Rhodanobacter sp. FW104-10B01 biofilm versus planktonic cells in NLDM medium at pH 7 [1-197 of 394]

Biofilms are surface-attached communities held together by self-made extracellular polymers, and the study links them to Rhodanobacter survival in harsh subsurface niches. Here biofilm cells of strain FW104-10B01 were compared with free-swimming cells grown in NLDM medium at neutral pH by label-free proteomics.

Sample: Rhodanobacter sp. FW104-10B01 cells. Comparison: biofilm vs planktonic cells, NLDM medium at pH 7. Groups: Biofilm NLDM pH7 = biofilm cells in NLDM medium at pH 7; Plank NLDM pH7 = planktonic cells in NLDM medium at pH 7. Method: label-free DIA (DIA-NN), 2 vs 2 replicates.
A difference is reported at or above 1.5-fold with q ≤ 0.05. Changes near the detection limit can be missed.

Of 1350 proteins tested, 207 were higher and 187 lower in “Biofilm NLDM pH7” than in “Plank NLDM pH7”.

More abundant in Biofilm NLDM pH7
* FHOMJJCM_02618 – hypothetical protein — 31-fold, 2/2 agree
* xpkA – Xylulose-5-phosphate phosphoketolase — 29-fold, 2/2 agree
* cydA – Cytochrome bd-I ubiquinol oxidase subunit 1 — 23-fold, 2/2 agree
* FHOMJJCM_01884 – hypothetical protein — 21-fold, 2/2 agree
* norB_3 – Nitric oxide reductase subunit B — 11-fold, 2/2 agree
* FHOMJJCM_02477 – Acetyltransferase Pat — 9.8-fold, 2/2 agree
* FHOMJJCM_02478 – hypothetical protein — 9.7-fold, 2/2 agree
* FHOMJJCM_00544 – hypothetical protein — 9.4-fold, 2/2 agree
* aniA_1 – Copper-containing nitrite reductase — 8.5-fold, 2/2 agree
* pstB – Phosphate import ATP-binding protein PstB — 8.4-fold, 2/2 agree
* fliC – B-type flagellin — 8.4-fold, 2/2 agree
* azu – Azurin — 7.8-fold, 2/2 agree
* rhlE – ATP-dependent RNA helicase RhlE — 7.6-fold, 2/2 agree
* ccpA_2 – Cytochrome c551 peroxidase — 7.3-fold, 2/2 agree
* anr_2 – Transcriptional activator protein Anr — 7.2-fold, 2/2 agree
* metN – Methionine import ATP-binding protein MetN — 6.8-fold, 2/2 agree
* rbr – Rubrerythrin — 6.2-fold, 2/2 agree
* FHOMJJCM_01535 – hypothetical protein — 5.8-fold, 2/2 agree
* FHOMJJCM_02486 – hypothetical protein — 5.4-fold, 2/2 agree
* teaD_2 – TRAP-T-associated universal stress protein TeaD — 5.4-fold, 2/2 agree
* FHOMJJCM_02682 – Alpha-amylase — 5.1-fold, 2/2 agree
* FHOMJJCM_02242 – hypothetical protein — 5.1-fold, 2/2 agree
* FHOMJJCM_02165 – hypothetical protein — 5-fold, 2/2 agree
* FHOMJJCM_02993 – hypothetical protein — 4.7-fold, 2/2 agree
* FHOMJJCM_00513 – hypothetical protein — 4.7-fold, 2/2 agree
* FHOMJJCM_03308 – hypothetical protein — 4.6-fold, 2/2 agree
* FHOMJJCM_00553 – hypothetical protein — 4.6-fold, 2/2 agree
* FHOMJJCM_03365 – hypothetical protein — 4.5-fold, 2/2 agree
* FHOMJJCM_00244 – hypothetical protein — 4.4-fold, 2/2 agree
* bcp_1 – Putative peroxiredoxin — 4.4-fold, 2/2 agree
* FHOMJJCM_02010 – hypothetical protein — 4.4-fold, 2/2 agree
* FHOMJJCM_03330 – Cytochrome c-555 — 4.3-fold, 2/2 agree
* FHOMJJCM_03049 – hypothetical protein — 4.3-fold, 2/2 agree
* FHOMJJCM_00831 – hypothetical protein — 4.3-fold, 2/2 agree
* yfbT – Sugar phosphatase YfbT — 4.3-fold, 2/2 agree
* FHOMJJCM_02676 – hypothetical protein — 4.1-fold, 2/2 agree
* FHOMJJCM_01990 – Succinyl-CoA:acetate CoA-transferase — 4-fold, 2/2 agree
* ftsX – Cell division protein FtsX — 4-fold, 2/2 agree
* degU_1 – Transcriptional regulatory protein DegU — 3.9-fold, 2/2 agree
* ccoP – Cbb3-type cytochrome c oxidase subunit CcoP — 3.9-fold, 2/2 agree
* rph – Ribonuclease PH — 3.9-fold, 2/2 agree
* cc4_1 – Cytochrome c4 — 3.9-fold, 2/2 agree
* FHOMJJCM_00535 – hypothetical protein — 3.8-fold, 2/2 agree
* FHOMJJCM_00231 – hypothetical protein — 3.7-fold, 2/2 agree
* sucD – Succinate--CoA ligase — 3.7-fold, 2/2 agree
* FHOMJJCM_01351 – hypothetical protein — 3.6-fold, 2/2 agree
* rebH – Flavin-dependent tryptophan halogenase RebH — 3.6-fold, 2/2 agree
* FHOMJJCM_01860 – hypothetical protein — 3.5-fold, 2/2 agree
* FHOMJJCM_00106 – 6-phosphogluconate dehydrogenase, NAD(+)-dependent, decarboxylating — 3.4-fold, 2/2 agree
* FHOMJJCM_00911 – Undecaprenyl-phosphate mannosyltransferase — 3.4-fold, 2/2 agree
* wbpA_1 – UDP-N-acetyl-D-glucosamine 6-dehydrogenase — 3.4-fold, 2/2 agree
* bfr_1 – Bacterioferritin — 3.4-fold, 2/2 agree
* FHOMJJCM_00887 – hypothetical protein — 3.3-fold, 2/2 agree
* mprA_1 – Response regulator MprA — 3.2-fold, 2/2 agree
* FHOMJJCM_01211 – hypothetical protein — 3.2-fold, 2/2 agree
* FHOMJJCM_00331 – hypothetical protein — 3.2-fold, 2/2 agree
* FHOMJJCM_03092 – hypothetical protein — 3.1-fold, 2/2 agree
* pilE_1 – Fimbrial protein — 3.1-fold, 2/2 agree
* FHOMJJCM_01324 – hypothetical protein — 3-fold, 2/2 agree
* FHOMJJCM_02394 – hypothetical protein — 3-fold, 2/2 agree
* rffG – dTDP-glucose 4,6-dehydratase 2 — 3-fold, 2/2 agree
* teaD_1 – TRAP-T-associated universal stress protein TeaD — 2.9-fold, 2/2 agree
* FHOMJJCM_00722 – hypothetical protein — 2.9-fold, 2/2 agree
* psdht – Phenylserine dehydratase — 2.9-fold, 2/2 agree
* tkt – Transketolase — 2.9-fold, 2/2 agree
* FHOMJJCM_00827 – hypothetical protein — 2.8-fold, 2/2 agree

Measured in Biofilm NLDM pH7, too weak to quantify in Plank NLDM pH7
* FHOMJJCM_00440 – 18 kDa heat shock protein — 2/2 replicates
* FHOMJJCM_01291 – hypothetical protein — 2/2 replicates
* osmY_1 – Osmotically-inducible protein Y [FHOMJJCM_00849] — 2/2 replicates
* hip2 – High-potential iron-sulfur protein isozyme 2 [FHOMJJCM_01376] — 2/2 replicates
* cc4_3 – Cytochrome c4 [FHOMJJCM_01722] — 2/2 replicates
* aprX – Serine protease AprX [FHOMJJCM_02969] — 2/2 replicates
* cydB – Cytochrome bd-I ubiquinol oxidase subunit 2 [FHOMJJCM_02953] — 2/2 replicates
* FHOMJJCM_01723 – Cytochrome c-554(548) — 2/2 replicates
* FHOMJJCM_02342 – hypothetical protein — 2/2 replicates
* cpnA – Cyclopentanol dehydrogenase [FHOMJJCM_02450] — 2/2 replicates
* FHOMJJCM_02468 – hypothetical protein — 2/2 replicates
* ftsQ – Cell division protein FtsQ [FHOMJJCM_02840] — 2/2 replicates
* FHOMJJCM_02093 – hypothetical protein — 2/2 replicates
* flgK – Flagellar hook-associated protein 1 [FHOMJJCM_02605] — 2/2 replicates
* yccM – Putative electron transport protein YccM [FHOMJJCM_02434] — 2/2 replicates
* FHOMJJCM_02344 – hypothetical protein — 2/2 replicates
* osmY_2 – Osmotically-inducible protein Y [FHOMJJCM_01420] — 2/2 replicates
* yxlF_1 – putative ABC transporter ATP-binding protein YxlF [FHOMJJCM_02437] — 2/2 replicates
* trpG – Anthranilate synthase component 2 [FHOMJJCM_02982] — 2/2 replicates
* FHOMJJCM_01620 – hypothetical protein — 2/2 replicates
* FHOMJJCM_03555 – Putative quercetin 2,3-dioxygenase — 2/2 replicates
* qseC_4 – Sensor protein QseC [FHOMJJCM_02465] — 2/2 replicates
* FHOMJJCM_02473 – hypothetical protein — 2/2 replicates
* sufB – FeS cluster assembly protein SufB [FHOMJJCM_01072] — 2/2 replicates
* malK – Maltose/maltodextrin import ATP-binding protein MalK [FHOMJJCM_02489] — 2/2 replicates
* acyII – Penicillin acylase 2 [FHOMJJCM_02431] — 2/2 replicates
* yhhW – Quercetin 2,3-dioxygenase [FHOMJJCM_01682] — 2/2 replicates
* cgt – Cyclomaltodextrin glucanotransferase [FHOMJJCM_02688] — 2/2 replicates
* FHOMJJCM_03030 – hypothetical protein — 2/2 replicates
* FHOMJJCM_02439 – hypothetical protein — 2/2 replicates
* FHOMJJCM_03325 – hypothetical protein — 2/2 replicates
* yceI_3 – Protein YceI [FHOMJJCM_00651] — 2/2 replicates
* FHOMJJCM_00559 – hypothetical protein — 2/2 replicates
* pyrC_2 – Dihydroorotase [FHOMJJCM_03117] — 2/2 replicates
* FHOMJJCM_01522 – hypothetical protein — 2/2 replicates

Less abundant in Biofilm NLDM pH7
* FHOMJJCM_00269 – Putative outer membrane protein — 81-fold, 2/2 agree
* FHOMJJCM_03537 – hypothetical protein — 59-fold, 2/2 agree
* glnK – Nitrogen regulatory protein P-II 2 [FHOMJJCM_03184] — 22-fold, 2/2 agree
* cirA_3 – Colicin I receptor [FHOMJJCM_00896] — 20-fold, 2/2 agree
* FHOMJJCM_02821 – hypothetical protein — 14-fold, 2/2 agree
* FHOMJJCM_00322 – hypothetical protein — 13-fold, 2/2 agree
* FHOMJJCM_00732 – hypothetical protein — 12-fold, 2/2 agree
* FHOMJJCM_00909 – hypothetical protein — 11-fold, 2/2 agree
* metK – S-adenosylmethionine synthase [FHOMJJCM_02867] — 11-fold, 2/2 agree
* leuB – 3-isopropylmalate dehydrogenase [FHOMJJCM_03232] — 10-fold, 2/2 agree
* FHOMJJCM_02256 – hypothetical protein — 9.9-fold, 2/2 agree
* FHOMJJCM_00647 – hypothetical protein — 9.2-fold, 2/2 agree
* ntrC – Nitrogen assimilation regulatory protein [FHOMJJCM_02598] — 7.9-fold, 2/2 agree
* cirA_6 – Colicin I receptor [FHOMJJCM_03073] — 7.8-fold, 2/2 agree
* gph_2 – Phosphoglycolate phosphatase [FHOMJJCM_01318] — 7.4-fold, 2/2 agree
* plcN – Non-hemolytic phospholipase C [FHOMJJCM_03150] — 7.2-fold, 2/2 agree
* FHOMJJCM_00893 – hypothetical protein — 7.1-fold, 2/2 agree
* rpoN – RNA polymerase sigma-54 factor [FHOMJJCM_02721] — 6.8-fold, 2/2 agree
* rpmD – 50S ribosomal protein L30 [FHOMJJCM_00993] — 6.2-fold, 2/2 agree
* mltB – Membrane-bound lytic murein transglycosylase B [FHOMJJCM_00399] — 6.2-fold, 2/2 agree
* ypfD – 30S ribosomal protein S1 [FHOMJJCM_03261] — 5.7-fold, 2/2 agree
* FHOMJJCM_00547 – hypothetical protein — 5.5-fold, 2/2 agree
* FHOMJJCM_00031 – hypothetical protein — 5.4-fold, 2/2 agree
* FHOMJJCM_02526 – hypothetical protein — 5.1-fold, 2/2 agree
* fiu – Catecholate siderophore receptor Fiu [FHOMJJCM_01205] — 4.9-fold, 2/2 agree
* cspA_3 – Major cold shock protein CspA [FHOMJJCM_02341] — 4.9-fold, 2/2 agree
* gpr_1 – L-glyceraldehyde 3-phosphate reductase [FHOMJJCM_00788] — 4.8-fold, 2/2 agree
* kdsB – 3-deoxy-manno-octulosonate cytidylyltransferase [FHOMJJCM_01605] — 4.7-fold, 2/2 agree
* bluR – HTH-type transcriptional repressor BluR [FHOMJJCM_01052] — 4.7-fold, 2/2 agree
* lpd_1 – Dihydrolipoyl dehydrogenase [FHOMJJCM_01490] — 4.7-fold, 2/2 agree
* anmK – Anhydro-N-acetylmuramic acid kinase [FHOMJJCM_03452] — 4.7-fold, 2/2 agree
* pleD_2 – Response regulator PleD [FHOMJJCM_03238] — 4.6-fold, 2/2 agree
* FHOMJJCM_01227 – putative oxidoreductase — 4.6-fold, 2/2 agree
* dxs – 1-deoxy-D-xylulose-5-phosphate synthase [FHOMJJCM_02806] — 4.6-fold, 2/2 agree
* nudC – NADH pyrophosphatase [FHOMJJCM_03434] — 4.5-fold, 2/2 agree
* hutH – Histidine ammonia-lyase [FHOMJJCM_01423] — 4.5-fold, 2/2 agree
* pdxA – 4-hydroxythreonine-4-phosphate dehydrogenase [FHOMJJCM_02829] — 4.4-fold, 2/2 agree
* pgl – 6-phosphogluconolactonase [FHOMJJCM_00124] — 4.2-fold, 2/2 agree
* FHOMJJCM_01653 – hypothetical protein — 4.1-fold, 2/2 agree
* rnd – Ribonuclease D [FHOMJJCM_02097] — 3.8-fold, 2/2 agree
* ftsH_2 – ATP-dependent zinc metalloprotease FtsH [FHOMJJCM_03502] — 3.7-fold, 2/2 agree
* FHOMJJCM_03438 – hypothetical protein — 3.7-fold, 2/2 agree
* ssb – Single-stranded DNA-binding protein [FHOMJJCM_00657] — 3.7-fold, 2/2 agree
* arnT_3 – Undecaprenyl phosphate-alpha-4-amino-4-deoxy-L-arabinose arabinosyl transferase [FHOMJJCM_03281] — 3.7-fold, 2/2 agree
* atpE – ATP synthase subunit c [FHOMJJCM_03362] — 3.6-fold, 2/2 agree
* rlmN – Dual-specificity RNA methyltransferase RlmN [FHOMJJCM_01664] — 3.5-fold, 2/2 agree
* lipA_1 – Lipoyl synthase [FHOMJJCM_00404] — 3.5-fold, 2/2 agree
* FHOMJJCM_03066 – hypothetical protein — 3.4-fold, 2/2 agree
* trg_1 – Methyl-accepting chemotaxis protein III [FHOMJJCM_02522] — 3.4-fold, 2/2 agree
* rlmB – 23S rRNA (guanosine-2'-O-)-methyltransferase RlmB [FHOMJJCM_01584] — 3.4-fold, 2/2 agree
* ppc – Phosphoenolpyruvate carboxylase [FHOMJJCM_02878] — 3.3-fold, 2/2 agree
* pepA_1 – Cytosol aminopeptidase [FHOMJJCM_00410] — 3.2-fold, 2/2 agree
* FHOMJJCM_00857 – hypothetical protein — 3.2-fold, 2/2 agree
* FHOMJJCM_01517 – 2-oxoglutaramate amidase — 3.2-fold, 2/2 agree
* FHOMJJCM_00630 – hypothetical protein — 3.1-fold, 2/2 agree
* FHOMJJCM_01358 – hypothetical protein — 3.1-fold, 2/2 agree
* FHOMJJCM_02996 – hypothetical protein — 3-fold, 2/2 agree
* bfrD – putative TonB-dependent receptor BfrD [FHOMJJCM_00850] — 3-fold, 2/2 agree
* trpC – Indole-3-glycerol phosphate synthase [FHOMJJCM_02980] — 3-fold, 2/2 agree
* cheA_1 – Chemotaxis protein CheA [FHOMJJCM_02567] — 3-fold, 2/2 agree
* FHOMJJCM_01118 – hypothetical protein — 2.8-fold, 2/2 agree
* FHOMJJCM_02791 – hypothetical protein — 2.8-fold, 2/2 agree
* pcnB – Poly(A) polymerase I [FHOMJJCM_02273] — 2.8-fold, 2/2 agree
* fucP_1 – L-fucose-proton symporter [FHOMJJCM_00159] — 2.8-fold, 2/2 agree
* exo – I_FW104-10B01 Beta-hexosaminidase [FHOMJJCM_00162] — 2.8-fold, 2/2 agree
* rimK – Ribosomal protein S6--L-glutamate ligase [FHOMJJCM_02892] — 2.7-fold, 2/2 agree

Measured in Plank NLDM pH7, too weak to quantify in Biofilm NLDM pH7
* lip-1 – Lipase 1 [FHOMJJCM_03262] — 2/2 replicates
* yabJ_2 – 2-iminobutanoate/2-iminopropanoate deaminase [FHOMJJCM_02934] — 2/2 replicates
* fabZ_1 – 3-hydroxyacyl-[acyl-carrier-protein] dehydratase FabZ [FHOMJJCM_01029] — 2/2 replicates
* hfq – RNA-binding protein Hfq [FHOMJJCM_01556] — 2/2 replicates
* norB_2 – Nitric oxide reductase subunit B [FHOMJJCM_02474] — 2/2 replicates
* ltaE – Low specificity L-threonine aldolase [FHOMJJCM_02813] — 2/2 replicates
* folB – Dihydroneopterin aldolase [FHOMJJCM_03285] — 2/2 replicates
* FHOMJJCM_00789 – hypothetical protein — 2/2 replicates
* yfhM – putative lipoprotein YfhM [FHOMJJCM_00172] — 2/2 replicates
* FHOMJJCM_01984 – putative signaling protein — 2/2 replicates
* ybjJ – Inner membrane protein YbjJ [FHOMJJCM_01317] — 2/2 replicates
* hutI_5 – Imidazolonepropionase [FHOMJJCM_03143] — 2/2 replicates
* dcsG – Cycloserine biosynthesis protein DcsG [FHOMJJCM_03027] — 2/2 replicates
* hutI_3 – Imidazolonepropionase [FHOMJJCM_01234] — 2/2 replicates
* kdsC – 3-deoxy-D-manno-octulosonate 8-phosphate phosphatase KdsC [FHOMJJCM_02717] — 2/2 replicates
* panD – Aspartate 1-decarboxylase [FHOMJJCM_02269] — 2/2 replicates
* rlmE – Ribosomal RNA large subunit methyltransferase E [FHOMJJCM_01963] — 2/2 replicates
* FHOMJJCM_00917 – putative S-adenosylmethionine-dependent methyltransferase/MSMEI_2290 — 2/2 replicates
* FHOMJJCM_00289 – hypothetical protein — 2/2 replicates
* FHOMJJCM_01097 – Thermostable monoacylglycerol lipase — 2/2 replicates
* FHOMJJCM_02356 – hypothetical protein — 2/2 replicates
* oprM – Outer membrane protein OprM [FHOMJJCM_00145] — 2/2 replicates
* nbaC_2 – 3-hydroxyanthranilate 3,4-dioxygenase [FHOMJJCM_01381] — 2/2 replicates
* FHOMJJCM_01601 – hypothetical protein — 2/2 replicates
* FHOMJJCM_01804 – hypothetical protein — 2/2 replicates
* rsmE – Ribosomal RNA small subunit methyltransferase E [FHOMJJCM_00866] — 2/2 replicates
* blh – Beta-lactamase hydrolase-like protein [FHOMJJCM_02160] — 2/2 replicates
* atpB – ATP synthase subunit a [FHOMJJCM_03363] — 2/2 replicates
* creC – Sensor protein CreC [FHOMJJCM_03013] — 2/2 replicates
* virA – Wide host range VirA protein [FHOMJJCM_00692] — 2/2 replicates

Biofilm cells carry more proteins of low-oxygen and denitrifying respiration: cytochrome bd oxidase (CydA, CydB), the oxygen-sensing regulator Anr, copper nitrite reductase AniA, a nitric oxide reductase subunit, azurin and several c-type cytochromes, as expected where oxygen is scarce inside a biofilm. Flagellin FliC is also higher in biofilm cells. Nitrogen-regulation proteins GlnK, NtrC and RpoN are lower.